== PF3D7_0603200 – Mitochondrial chaperone BCS1, putative in Plasmodium falciparum [C6KSN2] ==

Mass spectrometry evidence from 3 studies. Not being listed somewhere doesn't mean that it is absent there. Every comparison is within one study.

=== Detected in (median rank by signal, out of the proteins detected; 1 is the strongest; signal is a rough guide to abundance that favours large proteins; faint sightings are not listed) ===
- gametocytes	no. 1600 of 4300 (1 study)
- cultured cells	no. 2400 of 3900 (2 studies)
- asexual blood stage (Plasmodium falciparum with Homo sapiens)	no. 4100 of 5900 (1 study)

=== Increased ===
- GID2 knockout vs wild type — Plasmodium falciparum parasites in cultured human red blood cells, whole cell lysate — 1.7x (n=5)